**Proteome of FACS-sorted naive CD4 T cells from mouse lymph nodes, control and Rnmt conditional knockout combined (1 to 320 of 3841)**

Naive CD4 T cells were sorted by flow cytometry from mice carrying a T cell-specific deletion of Rnmt, and from control mice, and their proteins were measured by tandem mass tag proteomics. RNMT is the enzyme that adds the methyl group to the guanosine cap at the 5' end of RNA polymerase II transcripts, forming the m7G cap needed for mRNA processing and translation. Deletion used CD4-Cre, which acts during thymic development, so mature T cells leave the thymus already lacking the enzyme. Naive T cells are small, quiescent cells that have not yet met antigen.

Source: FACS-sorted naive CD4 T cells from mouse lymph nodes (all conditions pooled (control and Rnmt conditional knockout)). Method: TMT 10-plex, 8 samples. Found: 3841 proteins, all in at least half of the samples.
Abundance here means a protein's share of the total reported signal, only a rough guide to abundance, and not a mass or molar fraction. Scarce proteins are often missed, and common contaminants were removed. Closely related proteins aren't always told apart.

| symbol | description | share (%) |
| --- | --- | --- |
| H2bc3 | Histone H2B type 1-B | 1.4 |
| H4c1 | Histone H4 | 1.3 |
| Vim | Vimentin | 1.3 |
| Actb | Actin, cytoplasmic 1 | 1.3 |
| Myh9 | Myosin-9 | 0.76 |
| Lcp1 | Plastin-2 | 0.66 |
| Lmnb1 | Lamin-B1 | 0.65 |
| Hnrnpa2b1 | Heterogeneous nuclear ribonucleoproteins A2/B1 | 0.58 |
| H3c2/H3c1/H3-3a/… | Histone H3.2 | 0.58 |
| Msn | Moesin | 0.57 |
| Hnrnpa3 | Heterogeneous nuclear ribonucleoprotein A3 | 0.54 |
| Plec | Plectin | 0.49 |
| Eif3a | Eukaryotic translation initiation factor 3 subunit A | 0.46 |
| Hnrnpk | Heterogeneous nuclear ribonucleoprotein K | 0.46 |
| Hnrnpm | Heterogeneous nuclear ribonucleoprotein M | 0.44 |
| Sptbn1 | Spectrin beta chain, non-erythrocytic 1 | 0.43 |
| Pkm | Pyruvate kinase PKM | 0.43 |
| Anxa6 | Annexin A6 | 0.42 |
| Sptan1 | Spectrin alpha chain, non-erythrocytic 1 | 0.4 |
| Rps27a/Uba52/Ubb/… | Ubiquitin-ribosomal protein eS31 fusion protein | 0.4 |
| Hsp90ab1 | Heat shock protein HSP 90-beta | 0.4 |
| Actn4 | Alpha-actinin-4 | 0.38 |
| Srsf1 | Serine/arginine-rich splicing factor 1 | 0.35 |
| Tln1 | Talin-1 | 0.35 |
| Atp5f1a | ATP synthase F(1) complex subunit alpha, mitochondrial | 0.35 |
| Cotl1 | Coactosin-like protein | 0.33 |
| Tpm3 | Tropomyosin alpha-3 chain | 0.33 |
| Flna | Filamin-A | 0.32 |
| Vcp | Transitional endoplasmic reticulum ATPase | 0.32 |
| Arhgef1 | Rho guanine nucleotide exchange factor 1 | 0.31 |
| Eef2 | Elongation factor 2 | 0.29 |
| Macroh2a1 | Core histone macro-H2A.1 | 0.26 |
| Rbmxl1 | RNA binding motif protein, X-linked-like-1 | 0.26 |
| Uba1 | Ubiquitin-like modifier-activating enzyme 1 | 0.26 |
| Ddx5 | Probable ATP-dependent RNA helicase DDX5 | 0.26 |
| Atp5f1b | ATP synthase F(1) complex catalytic subunit beta, mitochondrial | 0.25 |
| H2ac20/Hist2h2aa1 | Histone H2A type 2-C | 0.25 |
| Hsp90aa1 | Heat shock protein HSP 90-alpha | 0.25 |
| Hspa8 | Heat shock cognate 71 kDa protein | 0.25 |
| Samhd1 | Deoxynucleoside triphosphate triphosphohydrolase SAMHD1 | 0.25 |
| Coro1a | Coronin-1A | 0.24 |
| Nono | Non-POU domain-containing octamer-binding protein | 0.24 |
| Actn1 | Alpha-actinin-1 | 0.23 |
| Dync1h1 | Cytoplasmic dynein 1 heavy chain 1 | 0.22 |
| Lmnb2 | Lamin-B2 | 0.22 |
| Tubb5/Tubb2b/Tubb2a | Tubulin beta-5 chain | 0.22 |
| Tpr | Nucleoprotein TPR | 0.21 |
| Matr3 | Matrin-3 | 0.21 |
| Rps18 | Small ribosomal subunit protein uS13 | 0.2 |
| Cct3 | T-complex protein 1 subunit gamma | 0.2 |
| Dhx9 | ATP-dependent RNA helicase A | 0.2 |
| Prpf8 | Pre-mRNA-processing-splicing factor 8 | 0.2 |
| Rps6 | Small ribosomal subunit protein eS6 | 0.2 |
| Dock2 | Dedicator of cytokinesis protein 2 | 0.19 |
| Ezr | Ezrin | 0.19 |
| Ptpn6 | Tyrosine-protein phosphatase non-receptor type 6 | 0.19 |
| Rack1 | Small ribosomal subunit protein RACK1 | 0.18 |
| Rps3 | Small ribosomal subunit protein uS3 | 0.18 |
| H2bc18 | Histone H2B type 2-B | 0.18 |
| Snrnp200 | U5 small nuclear ribonucleoprotein 200 kDa helicase | 0.18 |
| Hnrnpl | Heterogeneous nuclear ribonucleoprotein L | 0.18 |
| Tuba4a | Tubulin alpha-4A chain | 0.17 |
| Ptprc | Receptor-type tyrosine-protein phosphatase C | 0.17 |
| Lbr | Delta(14)-sterol reductase LBR | 0.17 |
| Tra2b | Transformer-2 protein homolog beta | 0.17 |
| Sfpq | Splicing factor, proline- and glutamine-rich | 0.17 |
| Atp2a3 | Sarcoplasmic/endoplasmic reticulum calcium ATPase 3 | 0.17 |
| Pdia3 | Protein disulfide-isomerase A3 | 0.17 |
| Hspa9 | Stress-70 protein, mitochondrial | 0.17 |
| Myo1g | Unconventional myosin-Ig | 0.17 |
| Cltc | Clathrin heavy chain 1 | 0.17 |
| Twf2 | Twinfilin-2 | 0.17 |
| Dhx15 | ATP-dependent RNA helicase DHX15 | 0.17 |
| Ppia | Peptidyl-prolyl cis-trans isomerase A | 0.16 |
| Sf3b3 | Splicing factor 3B subunit 3 | 0.16 |
| Atic | Bifunctional purine biosynthesis protein ATIC | 0.16 |
| Cct4 | T-complex protein 1 subunit delta | 0.16 |
| Cct8 | T-complex protein 1 subunit theta | 0.16 |
| Ncl | Nucleolin | 0.16 |
| Hnrnpul2 | Heterogeneous nuclear ribonucleoprotein U-like protein 2 | 0.16 |
| Hnrnpu | Heterogeneous nuclear ribonucleoprotein U | 0.15 |
| Aco2 | Aconitate hydratase, mitochondrial | 0.15 |
| Nop56 | Nucleolar protein 56 | 0.15 |
| Hnrnpf | Heterogeneous nuclear ribonucleoprotein F | 0.15 |
| Lasp1 | LIM and SH3 domain protein 1 | 0.15 |
| Mdh1 | Malate dehydrogenase, cytoplasmic | 0.15 |
| Pcbp1 | Poly(rC)-binding protein 1 | 0.15 |
| Eif4a1 | Eukaryotic initiation factor 4A-I | 0.15 |
| Hspa4 | Heat shock 70 kDa protein 4 | 0.15 |
| Ddx39b | Spliceosome RNA helicase Ddx39b | 0.15 |
| Pfn1 | Profilin-1 | 0.15 |
| Srrt | Serrate RNA effector molecule homolog | 0.15 |
| Prdx1 | Peroxiredoxin-1 | 0.15 |
| H2-K1 | H-2 class I histocompatibility antigen, K-B alpha chain | 0.15 |
| Cct5 | T-complex protein 1 subunit epsilon | 0.15 |
| Hnrnpa1 | Heterogeneous nuclear ribonucleoprotein A1 | 0.14 |
| Sp100 | Nuclear autoantigen Sp-100 | 0.14 |
| Ass1 | Argininosuccinate synthase | 0.14 |
| Eif4b | Eukaryotic translation initiation factor 4B | 0.14 |
| Dars1 | Aspartate--tRNA ligase, cytoplasmic | 0.14 |
| Smc3 | Structural maintenance of chromosomes protein 3 | 0.14 |
| Actr3 | Actin-related protein 3 | 0.14 |
| Septin1 | Septin-1 | 0.14 |
| Smarca5 | SWI/SNF-related matrix-associated actin-dependent regulator of chromatin subfamily A member 5 | 0.13 |
| Actr2 | Actin-related protein 2 | 0.13 |
| Hnrnpul1 | Heterogeneous nuclear ribonucleoprotein U-like protein 1 | 0.13 |
| Cct2 | T-complex protein 1 subunit beta | 0.13 |
| Pabpc1 | Polyadenylate-binding protein 1 | 0.13 |
| Crlf3 | Cytokine receptor-like factor 3 | 0.13 |
| Ywhaz | 14-3-3 protein zeta/delta | 0.13 |
| Ppp2r1a | Serine/threonine-protein phosphatase 2A 65 kDa regulatory subunit A alpha isoform | 0.13 |
| Hk1 | Hexokinase-1 | 0.13 |
| Arhgap45 | Rho GTPase-activating protein 45 | 0.13 |
| Eif4h | Eukaryotic translation initiation factor 4H | 0.13 |
| Rpl13 | Large ribosomal subunit protein eL13 | 0.13 |
| Atp1a1 | Sodium/potassium-transporting ATPase subunit alpha-1 | 0.13 |
| Rpl8 | Large ribosomal subunit protein uL2 | 0.13 |
| Ddx17 | Probable ATP-dependent RNA helicase DDX17 | 0.12 |
| Slc25a5 | ADP/ATP translocase 2 | 0.12 |
| Anxa5 | Annexin A5 | 0.12 |
| Prpf6 | Pre-mRNA-processing factor 6 | 0.12 |
| Tcp1 | T-complex protein 1 subunit alpha | 0.12 |
| Srsf2 | Serine/arginine-rich splicing factor 2 | 0.12 |
| Hmgb2/Hmgb1 | High mobility group protein B2 | 0.12 |
| Itgb2 | Integrin beta-2 | 0.12 |
| Mcm6 | DNA replication licensing factor MCM6 | 0.12 |
| Aldoa | Fructose-bisphosphate aldolase A | 0.12 |
| Rpl6 | Large ribosomal subunit protein eL6 | 0.11 |
| Trim28 | Transcription intermediary factor 1-beta | 0.11 |
| Rps8 | Small ribosomal subunit protein eS8 | 0.11 |
| Tap2 | Antigen peptide transporter 2 | 0.11 |
| Cap1 | Adenylyl cyclase-associated protein 1 | 0.11 |
| Dnm2 | Dynamin-2 | 0.11 |
| Top2b | DNA topoisomerase 2-beta | 0.11 |
| Srsf10 | Serine/arginine-rich splicing factor 10 | 0.11 |
| Tomm34 | Mitochondrial import receptor subunit TOM34 | 0.11 |
| Esyt1 | Extended synaptotagmin-1 | 0.11 |
| Fmnl1 | Formin-like protein 1 | 0.11 |
| Rps5 | Small ribosomal subunit protein uS7 | 0.11 |
| Chd4 | Chromodomain-helicase-DNA-binding protein 4 | 0.11 |
| Phb2 | Prohibitin-2 | 0.11 |
| Nsfl1c | NSFL1 cofactor p47 | 0.11 |
| Wdr1 | WD repeat-containing protein 1 | 0.11 |
| Uqcrc1 | Cytochrome b-c1 complex subunit 1, mitochondrial | 0.11 |
| Me2 | NAD-dependent malic enzyme, mitochondrial | 0.1 |
| Smc1a | Structural maintenance of chromosomes protein 1A | 0.1 |
| Dbnl | Drebrin-like protein | 0.1 |
| Rbm14 | RNA-binding protein 14 | 0.1 |
| Ubtf | Nucleolar transcription factor 1 | 0.1 |
| Rnf213 | E3 ubiquitin-protein ligase RNF213 | 0.1 |
| Capzb | F-actin-capping protein subunit beta | 0.1 |
| Thrap3 | Thyroid hormone receptor-associated protein 3 | 0.1 |
| Psmb1 | Proteasome subunit beta type-1 | 0.1 |
| Hp1bp3 | Heterochromatin protein 1-binding protein 3 | 0.1 |
| Rasal3 | RAS protein activator like-3 | 0.1 |
| Pfas | Phosphoribosylformylglycinamidine synthase | 0.1 |
| Srsf7 | Serine/arginine-rich splicing factor 7 | 0.1 |
| Tmpo | Lamina-associated polypeptide 2, isoforms alpha/zeta | 0.1 |
| Gpi | Glucose-6-phosphate isomerase | 0.1 |
| Hnrnpc | Heterogeneous nuclear ribonucleoproteins C1/C2 | 0.099 |
| Septin7 | Septin-7 | 0.099 |
| Rab5c | Ras-related protein Rab-5C | 0.099 |
| Psmd3 | 26S proteasome non-ATPase regulatory subunit 3 | 0.099 |
| Myl12b | Myosin regulatory light chain 12B | 0.098 |
| Fasn | Fatty acid synthase | 0.098 |
| Srsf6 | Serine/arginine-rich splicing factor 6 | 0.097 |
| Snrnp70 | U1 small nuclear ribonucleoprotein 70 kDa | 0.097 |
| Anxa7 | Annexin A7 | 0.096 |
| Ganab | Neutral alpha-glucosidase AB | 0.096 |
| Phb1 | Prohibitin 1 | 0.096 |
| Ddb1 | DNA damage-binding protein 1 | 0.095 |
| Ddx3x/D1Pas1 | ATP-dependent RNA helicase DDX3X | 0.094 |
| Kbtbd11 | Kelch repeat and BTB domain-containing protein 11 | 0.094 |
| Iqgap1 | Ras GTPase-activating-like protein IQGAP1 | 0.092 |
| Smchd1 | Structural maintenance of chromosomes flexible hinge domain-containing protein 1 | 0.092 |
| Gnai2 | Guanine nucleotide-binding protein G(i) subunit alpha-2 | 0.092 |
| Rpl18 | Large ribosomal subunit protein eL18 | 0.092 |
| Aldh18a1 | Delta-1-pyrroline-5-carboxylate synthase | 0.092 |
| Rpl13a | Large ribosomal subunit protein uL13 | 0.092 |
| Fubp1 | Far upstream element-binding protein 1 | 0.092 |
| Idh3a | Isocitrate dehydrogenase [NAD] subunit alpha, mitochondrial | 0.092 |
| Ssb | Lupus La protein homolog | 0.091 |
| Gimap4 | GTPase IMAP family member 4 | 0.091 |
| Immt | MICOS complex subunit Mic60 | 0.091 |
| Psmc2 | 26S proteasome regulatory subunit 7 | 0.091 |
| Rap1b | Ras-related protein Rap-1b | 0.091 |
| Cyrib | CYFIP-related Rac1 interactor B | 0.091 |
| Lsp1 | Lymphocyte-specific protein 1 | 0.091 |
| Ddx46 | Probable ATP-dependent RNA helicase DDX46 | 0.09 |
| Hnrnpab | Heterogeneous nuclear ribonucleoprotein A/B | 0.09 |
| Gcn1 | Stalled ribosome sensor GCN1 | 0.09 |
| Rps3a | Small ribosomal subunit protein eS1 | 0.09 |
| Lta4h | Leukotriene A-4 hydrolase | 0.09 |
| Cct7 | T-complex protein 1 subunit eta | 0.089 |
| Rps4x | Small ribosomal subunit protein eS4 | 0.088 |
| Apex1 | DNA repair nuclease/redox regulator APEX1 | 0.088 |
| Tap1 | Antigen peptide transporter 1 | 0.088 |
| Ogdh | 2-oxoglutarate dehydrogenase complex component E1 | 0.088 |
| Dpp3 | Dipeptidyl peptidase 3 | 0.087 |
| Gapdh | Glyceraldehyde-3-phosphate dehydrogenase | 0.087 |
| Cast | Calpastatin | 0.087 |
| Baz1b | Tyrosine-protein kinase BAZ1B | 0.086 |
| Psme2 | Proteasome activator complex subunit 2 | 0.086 |
| Safb | Scaffold attachment factor B1 | 0.086 |
| Anxa11 | Annexin A11 | 0.086 |
| Stk10 | Serine/threonine-protein kinase 10 | 0.086 |
| Acin1 | Apoptotic chromatin condensation inducer in the nucleus | 0.086 |
| Hdgfl2 | Hepatoma-derived growth factor-related protein 2 | 0.085 |
| Hadhb | Trifunctional enzyme subunit beta, mitochondrial | 0.085 |
| Gdi1 | Rab GDP dissociation inhibitor alpha | 0.085 |
| Macf1 | Microtubule-actin cross-linking factor 1, isoforms 1/2/3/4 | 0.085 |
| Rbm3 | RNA-binding protein 3 | 0.085 |
| Coro7 | Coronin-7 | 0.085 |
| Mthfd1 | C-1-tetrahydrofolate synthase, cytoplasmic | 0.085 |
| Sun2 | SUN domain-containing protein 2 | 0.085 |
| Rps9 | Small ribosomal subunit protein uS4 | 0.084 |
| Casp8 | Caspase-8 | 0.084 |
| Eftud2 | 116 kDa U5 small nuclear ribonucleoprotein component | 0.084 |
| Kpnb1 | Importin subunit beta-1 | 0.084 |
| Hspa5 | Endoplasmic reticulum chaperone BiP | 0.084 |
| H2-D1/H2-L | H-2 class I histocompatibility antigen, D-B alpha chain | 0.084 |
| Npm1 | Nucleophosmin | 0.083 |
| Stat1 | Signal transducer and activator of transcription 1 | 0.083 |
| Pygb | Glycogen phosphorylase, brain form | 0.083 |
| Rpl26 | Large ribosomal subunit protein uL24 | 0.083 |
| Supt5h | Transcription elongation factor SPT5 | 0.083 |
| Nup210 | Nuclear pore membrane glycoprotein 210 | 0.082 |
| Arpc2 | Actin-related protein 2/3 complex subunit 2 | 0.082 |
| Rars1 | Arginine--tRNA ligase, cytoplasmic | 0.082 |
| Eif4g1 | Eukaryotic translation initiation factor 4 gamma 1 | 0.082 |
| Xab2 | Pre-mRNA-splicing factor SYF1 | 0.081 |
| Sf3b1 | Splicing factor 3B subunit 1 | 0.081 |
| Nherf1 | Na(+)/H(+) exchange regulatory cofactor NHE-RF1 | 0.081 |
| Rps16 | Small ribosomal subunit protein uS9 | 0.081 |
| Nup93 | Nuclear pore complex protein Nup93 | 0.08 |
| Dkc1 | H/ACA ribonucleoprotein complex subunit DKC1 | 0.08 |
| Rhoa | Transforming protein RhoA | 0.08 |
| Rps10 | Small ribosomal subunit protein eS10 | 0.08 |
| Sart3 | Spliceosome associated factor 3, U4/U6 recycling protein | 0.08 |
| Copb2 | Coatomer subunit beta' | 0.079 |
| Sart1 | U4/U6.U5 tri-snRNP-associated protein 1 | 0.079 |
| Rpl4 | Large ribosomal subunit protein uL4 | 0.079 |
| Adsl | Adenylosuccinate lyase | 0.079 |
| Mdh2 | Malate dehydrogenase, mitochondrial | 0.079 |
| Plaa | Phospholipase A-2-activating protein | 0.079 |
| Rpn1 | Dolichyl-diphosphooligosaccharide--protein glycosyltransferase subunit 1 | 0.079 |
| Mta2 | Metastasis-associated protein MTA2 | 0.078 |
| Ppp1ca | Serine/threonine-protein phosphatase PP1-alpha catalytic subunit | 0.078 |
| Pdk1 | [Pyruvate dehydrogenase (acetyl-transferring)] kinase isozyme 1, mitochondrial | 0.078 |
| Rab6a | Ras-related protein Rab-6A | 0.078 |
| Rcc2 | Protein RCC2 | 0.078 |
| Snd1 | Staphylococcal nuclease domain-containing protein 1 | 0.077 |
| Polr2b | DNA-directed RNA polymerase II subunit RPB2 | 0.077 |
| Fermt3 | Fermitin family homolog 3 | 0.077 |
| Tcerg1 | Transcription elongation regulator 1 | 0.077 |
| Septin9 | Septin-9 | 0.076 |
| Ndufs1 | NADH-ubiquinone oxidoreductase 75 kDa subunit, mitochondrial | 0.076 |
| Lmna | Prelamin-A/C | 0.076 |
| Ahcy | Adenosylhomocysteinase | 0.076 |
| Vars1 | Valine--tRNA ligase | 0.075 |
| Elavl1 | ELAV-like protein 1 | 0.075 |
| Cd5 | T-cell surface glycoprotein CD5 | 0.075 |
| Dnmt1 | DNA (cytosine-5)-methyltransferase 1 | 0.075 |
| Prdx2 | Peroxiredoxin-2 | 0.075 |
| Rhog | Rho-related GTP-binding protein RhoG | 0.075 |
| Cpsf6 | Cleavage and polyadenylation specificity factor subunit 6 | 0.075 |
| Ldha/Ldhc | L-lactate dehydrogenase A chain | 0.074 |
| Pa2g4 | Proliferation-associated protein 2G4 | 0.074 |
| Zap70 | Tyrosine-protein kinase ZAP-70 | 0.074 |
| Arpc1b | Actin-related protein 2/3 complex subunit 1B | 0.074 |
| Il16 | Pro-interleukin-16 | 0.074 |
| Cct6a | T-complex protein 1 subunit zeta | 0.073 |
| Dock8 | Dedicator of cytokinesis protein 8 | 0.073 |
| Anp32b | Acidic leucine-rich nuclear phosphoprotein 32 family member B | 0.073 |
| Polr2a | DNA-directed RNA polymerase II subunit RPB1 | 0.073 |
| Psma1 | Proteasome subunit alpha type-1 | 0.073 |
| Nudc | Nuclear migration protein nudC | 0.073 |
| Rpl15 | Large ribosomal subunit protein eL15 | 0.073 |
| Slc25a12 | Electrogenic aspartate/glutamate antiporter SLC25A12, mitochondrial | 0.072 |
| Def6 | Differentially expressed in FDCP 6 | 0.072 |
| Tcea1 | Transcription elongation factor A protein 1 | 0.072 |
| Rbm10 | RNA-binding protein 10 | 0.072 |
| Bzw1 | eIF5-mimic protein 2 | 0.072 |
| Rpl5 | Large ribosomal subunit protein uL18 | 0.072 |
| Glud1 | Glutamate dehydrogenase 1, mitochondrial | 0.072 |
| Tapbp | Tapasin | 0.072 |
| Rps19 | Small ribosomal subunit protein eS19 | 0.071 |
| Pdcd4 | Programmed cell death protein 4 | 0.071 |
| Fkbp4 | Peptidyl-prolyl cis-trans isomerase FKBP4 | 0.071 |
| Add3 | Gamma-adducin | 0.071 |
| Hspd1 | 60 kDa heat shock protein, mitochondrial | 0.071 |
| Ranbp2 | E3 SUMO-protein ligase RanBP2 | 0.071 |
| Atad3a | ATPase family AAA domain-containing protein 3A | 0.071 |
| Ubr4 | E3 ubiquitin-protein ligase UBR4 | 0.07 |
| Uggt1 | UDP-glucose:glycoprotein glucosyltransferase 1 | 0.07 |
| Rac2/Rac1/Rac3 | Ras-related C3 botulinum toxin substrate 2 | 0.07 |
| Huwe1 | E3 ubiquitin-protein ligase HUWE1 | 0.07 |
| Pnn | Pinin | 0.07 |
| Gars1 | Glycine--tRNA ligase | 0.07 |
| Limd2 | LIM domain-containing protein 2 | 0.07 |
| U2af1 | Splicing factor U2AF 35 kDa subunit | 0.07 |
| Cdc37 | Hsp90 co-chaperone Cdc37 | 0.07 |
| Ccdc88b | Coiled-coil domain-containing protein 88B | 0.069 |
| Mri1 | Methylthioribose-1-phosphate isomerase | 0.069 |
| Kif16b | Kinesin-like protein KIF16B | 0.069 |
| Rps13 | Small ribosomal subunit protein uS15 | 0.069 |
| Ldhb | L-lactate dehydrogenase B chain | 0.069 |
| Ppp2cb/Ppp2ca | Serine/threonine-protein phosphatase 2A catalytic subunit beta isoform | 0.069 |
| Vav1 | Proto-oncogene vav | 0.069 |
| Bax | Apoptosis regulator BAX | 0.069 |
| Nars1 | Asparagine--tRNA ligase, cytoplasmic | 0.069 |
| Gsn | Gelsolin | 0.068 |
| Uqcrc2 | Cytochrome b-c1 complex subunit 2, mitochondrial | 0.068 |
| Cand1 | Cullin-associated NEDD8-dissociated protein 1 | 0.068 |
| Cpne1 | Copine-1 | 0.068 |
| Nup98 | Nuclear pore complex protein Nup98-Nup96 | 0.067 |
| Rpl7a | Large ribosomal subunit protein eL8 | 0.067 |
| Srrm2 | Serine/arginine repetitive matrix protein 2 | 0.067 |
| Eef1g | Elongation factor 1-gamma | 0.066 |
| Arpc4 | Actin-related protein 2/3 complex subunit 4 | 0.066 |

The most abundant proteins are core histones, lamins and a leukocyte cytoskeleton of vimentin, actin, moesin, plastin-2, coronin-1A and non-muscle myosin-9, as expected for small cells with little cytoplasm and a large nucleus. Lymphocyte-enriched proteins such as SAMHD1 and the Rho exchange factor ARHGEF1 also rank high. The profile pools both genotypes, so it describes naive CD4 T cells in general, not either group alone.